# Homo sapiens SELENOT, Thioredoxin reductase-like selenoprotein T (entries 1 to 152 of 304)

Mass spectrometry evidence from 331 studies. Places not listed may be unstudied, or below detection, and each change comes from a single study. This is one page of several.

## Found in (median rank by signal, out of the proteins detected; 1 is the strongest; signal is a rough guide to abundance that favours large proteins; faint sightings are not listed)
* LGG275 astrocytoma cells; #42 of 5300 (1 study)
* myotubes; #300 of 4800 (1 study)
* Calu-3 cells (Homo sapiens with Severe acute respiratory syndrome coronavirus 2); #1700 of 7400 (3 studies, 1400 to 3900)
* occipital artery; #1300 of 4200 (1 study)
* iPSC-derived dopaminergic neurons; #1900 of 8800 (1 study)
* bile duct; #1400 of 4600 (1 study)
* temporal artery; #1400 of 4200 (1 study)
* glioblastoma primary cells; #1200 of 3200 (1 study)
* head and neck squamous cell carcinoma tumor; #2200 of 9200 (1 study)
* CD8+ CAR-T cells; #1900 of 6400 (1 study)
* pancreatic islets; #2000 of 6900 (1 study)
* blood neutrophils; #1600 of 4500 (3 studies, 1300 to 3100)
* CD4+ CAR-T cells; #1700 of 5100 (1 study)
* colorectal cancer organoids; #2000 of 6400 (1 study)
* jejunal enterocytes; #2000 of 6200 (1 study)
* hESC-derived organoids; #2200 of 7200 (1 study)
* SW480 cells; #2300 of 8500 (3 studies, 2100 to 4900)
* monocyte-derived mature dendritic cells (Homo sapiens with Human alphaherpesvirus 1); #1600 of 3900 (1 study)
* patient-derived tumoroids; #2100 of 6600 (1 study)
* NCI-H660 cells; #2500 of 9500 (1 study)
* kidney; #2200 of 6400 (1 study)
* umbilical vein endothelial cells; #2100 of 5900 (3 studies, 640 to 3000)
* iPSC-derived endothelial cells; #2300 of 6700 (1 study)
* iPSC-derived microglia; #2000 of 5000 (2 studies, 1700 to 2200)
* skin; #1600 of 3200 (2 studies, 530 to 2600)
* LPS141 cells; #2300 of 6600 (1 study)
* blood; #1700 of 3400 (1 study)
* trophectoderm-like cells; #2700 of 8600 (1 study)
* glioblastoma stem cells; #1500 of 2500 (1 study)
* granulosa cells; #2000 of 4600 (3 studies, 1500 to 2800)
* thoracic aorta; #2500 of 6800 (1 study)
* stratum corneum; #1800 of 3500 (1 study)
* BE(2)-C cells; #2600 of 7400 (1 study)
* urothelial tumor cells; #1900 of 3700 (1 study)
* mature monocyte-derived dendritic cells (Homo sapiens with human herpesvirus 2); #1900 of 3800 (1 study)
* monocyte-derived mature dendritic cells; #1900 of 3900 (1 study)
* AGS cells; #2200 of 5200 (2 studies, 2200 to 2300)
* substantia nigra; #2200 of 5000 (2 studies, 900 to 3600)
* monocyte-derived mature dendritic cells (Homo sapiens with Human alphaherpesvirus 2); #2000 of 3900 (1 study)
* jejunal enteroids; #2600 of 6700 (1 study)
* pluripotent stem cells; #2400 of 5600 (1 study)
* Calu-3 cells; #2700 of 7400 (2 studies, 1800 to 3700)
* cerebral organoids; #2700 of 7200 (2 studies)
* NUGC-4 cells; #1500 of 2300 (1 study)
* jejunal mucosa; #2600 of 6400 (1 study)
* hepatic stellate cells; #2600 of 6400 (1 study)
* iPSC-derived macrophages; #3100 of 9100 (1 study)
* RPMI-8226 cells; #2500 of 6200 (2 studies, 1800 to 3300)
* GAMG cells; #2600 of 6600 (1 study)
* SK-MEL-2 cells; #2600 of 6600 (1 study)
* MV4-11 cells; #2800 of 7400 (3 studies, 2600 to 4400)
* HT-29 cells; #3000 of 8300 (4 studies, 1500 to 5400)
* OE33 cells; #2400 of 5500 (1 study)
* monocyte-derived macrophages; #2500 of 5700 (6 studies, 1700 to 4100)
* sperm; #2300 of 5000 (4 studies, 1500 to 3400)
* macrophages; #2000 of 3600 (2 studies, 1400 to 2600)
* mature monocyte-derived dendritic cells (Homo sapiens with human herpesvirus 1); #2000 of 3800 (1 study)
* platelets; #2000 of 3600 (2 studies, 1800 to 2100)
* cultured cancer cells; #3000 of 8300 (1 study)
* THP-1 macrophages; #2500 of 5500 (4 studies, 2200 to 3200)
* CD4+ T cells; #3000 of 7700 (2 studies, 1800 to 4100)
* exocrine pancreas; #2600 of 5800 (2 studies, 1900 to 3200)
* A431 cells; #3000 of 7900 (3 studies, 2600 to 3800)
* glioma stem cells; #3100 of 8500 (2 studies, 2400 to 3800)
* intestinal organoid monolayers (Homo sapiens with microbial community); #2700 of 6300 (1 study)
* T cells; #2500 of 5400 (1 study)
* amniotic fluid cells; #1800 of 2700 (1 study)
* skin fibroblasts; #2600 of 5700 (3 studies, 2000 to 5300)
* liver sinusoidal endothelial cells; #2800 of 6800 (1 study)
* urothelial tumoroids; #2100 of 3800 (1 study)
* H441 cells; #3100 of 7700 (2 studies, 2700 to 3500)
* mature monocyte-derived dendritic cells; #2200 of 3800 (1 study)
* intestinal epithelial cell monolayers; #2600 of 5500 (1 study)
* adrenal gland; #3000 of 6900 (2 studies, 2600 to 3300)
* hepatocytes; #2600 of 5100 (3 studies, 2600 to 2700)
* Panc-1 cells; #3000 of 6900 (2 studies, 2800 to 3200)
* breast tumor; #2300 of 4100 (1 study)
* MCF-7 cells; #3000 of 7000 (12 studies, middle half 2300 to 4000)
* craniopharyngioma; #2600 of 5300 (1 study)
* placenta barrier model; #3100 of 7000 (1 study)
* HMy2.C1R cells; #3200 of 7700 (1 study)
* liver metastasis; #3100 of 7000 (1 study)
* A375R cells; #2800 of 5600 (1 study)
* H1299 cells; #3300 of 7500 (2 studies, 3200 to 3400)
* Hep3B2.1-7 cells; #3100 of 6600 (1 study)
* HT-1080 cells; #3400 of 8200 (3 studies, 2700 to 4900)
* microglia; #3200 of 7200 (1 study)
* iPSC-derived midbrain dopaminergic neurons; #3200 of 6800 (2 studies, 2100 to 4200)
* U2OS cells; #3400 of 7700 (4 studies, 2200 to 5500)
* HEK293T cells (Homo sapiens with Severe acute respiratory syndrome coronavirus 2); #2800 of 5200 (1 study)
* HCT-15 cells; #2800 of 5400 (1 study)
* HSMM-C3 cells; #2500 of 4100 (1 study)
* iPSC-derived neurons; #3400 of 7500 (4 studies, 2300 to 5200)
* Merkel cell carcinoma xenograft tumor (Homo sapiens with Mus musculus); #4000 of 11000 (1 study)
* leukemic stem/progenitor cells; #3500 of 7800 (1 study)
* T-REx-293 cells; #3700 of 8900 (1 study)
* brain; #2900 of 5500 (2 studies, 2000 to 3900)
* RH36 cells; #2600 of 4300 (1 study)
* IMR-90 cells; #3400 of 7500 (1 study)
* cardiac endothelial cells; #3700 of 8400 (1 study)
* MCF10A cells; #3400 of 7300 (4 studies, 2300 to 4700)
* femoral artery; #2400 of 3600 (1 study)
* EA.hy926 cells; #3600 of 7900 (2 studies, 3200 to 3900)
* diffuse intrinsic pontine glioma cells; #2600 of 4100 (1 study)
* enteroids; #3200 of 6300 (1 study)
* MEG-01 cells; #3500 of 7300 (2 studies, 3100 to 3900)
* iPSC-derived cardiomyocytes; #3300 of 6200 (5 studies, 2000 to 5500)
* neural stem cells; #3800 of 8400 (2 studies, 2800 to 4800)
* AC16 cells; #3300 of 6500 (2 studies, 2700 to 4000)
* prostate cancer cells; #3800 of 8400 (2 studies, 2500 to 5200)
* CA1 region of hippocampus; #3000 of 5300 (1 study)
* OVCAR-3 cells; #3900 of 8700 (2 studies)
* SW1463 cells; #3900 of 8600 (1 study)
* myocardium; #3300 of 6000 (1 study)
* dermal fibroblasts; #3400 of 6400 (3 studies, 1800 to 4400)
* MIA PaCa-2 cells; #3500 of 6800 (3 studies, 3300 to 3600)
* SK-MEL-147 cells; #3800 of 8000 (1 study)
* SaOS-2 cells; #3600 of 7000 (1 study)
* BLM cells; #3800 of 7700 (1 study)
* aortic endothelial cells; #4000 of 8600 (1 study)
* NCI-H1975 cells; #3800 of 7900 (1 study)
* lung; #4000 of 8800 (3 studies, 3300 to 5700)
* PEO1 cells; #3400 of 6300 (1 study)
* blood outgrowth endothelial cells; #3900 of 8300 (1 study)
* LS174T cells; #3300 of 6000 (1 study)
* kidney endothelial cells; #4000 of 8500 (1 study)
* A549 cells; #3900 of 7900 (7 studies, 2600 to 6500)
* peripheral blood leukocytes; #2800 of 4100 (1 study)
* liver endothelial cells; #4000 of 8400 (1 study)
* liver; #3200 of 5400 (6 studies, 1900 to 3700)
* KM12 cells; #3600 of 6700 (1 study)
* A375 cells; #3900 of 8000 (3 studies, 3600 to 4600)
* SK-OV-3 cells; #3100 of 4800 (1 study)
* transplanted colon organoids; #3000 of 4700 (1 study)
* SNU-387 cells; #3500 of 6300 (2 studies, 2700 to 4400)
* induced neurons; #3900 of 7600 (3 studies, 3200 to 4200)
* iPSC-derived cardiomyocyte differentiation culture; #2900 of 4400 (1 study)
* HAP1 cells; #3800 of 7100 (5 studies, 2300 to 4700)
* RD cells; #3900 of 7700 (2 studies, 3400 to 4500)
* SNU-423 cells; #3600 of 6600 (1 study)
* fibroblasts; #3100 of 4700 (3 studies, 1500 to 3200)
* SK-MEL-28 cells; #4700 of 11000 (1 study)
* HUVEC; #4100 of 8500 (3 studies, 2200 to 5100)
* colon goblet cells; #3700 of 6800 (1 study)
* heart; #2900 of 4200 (1 study)
* HepG2 cells; #4100 of 8200 (7 studies, 1900 to 5100)
* lung endothelial cells; #4200 of 8500 (1 study)
* gingival fibroblasts (Homo sapiens with Human alphaherpesvirus 1); #3300 of 5200 (1 study)
* RKO cells; #3700 of 6600 (2 studies, 2300 to 5100)
* THP-1 cells; #3500 of 6000 (1 study)
* SH-SY5Y cells; #4200 of 8400 (3 studies, 4200 to 6700)
* pancreatic cancer cells; #3800 of 7000 (2 studies, 3400 to 4200)